Title: 5572547 Alanine aminotransferase, Aedes aegypti [A0A1S4FNL0]

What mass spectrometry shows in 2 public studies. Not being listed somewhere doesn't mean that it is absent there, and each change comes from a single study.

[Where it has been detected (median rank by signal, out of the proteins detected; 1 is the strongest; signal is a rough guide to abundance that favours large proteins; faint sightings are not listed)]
- testis (Aedes aegypti with Wolbachia pipientis) — rank 120 of 2400 (1 study)
- Aag-2 cells — rank 640 of 1400 (1 study)
- Aag-2 cells (Aedes aegypti with Chikungunya virus) — rank 640 of 1300 (1 study)

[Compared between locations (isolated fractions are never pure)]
- Aedes aegypti | early embryo vs testis | 23x lower (n=3)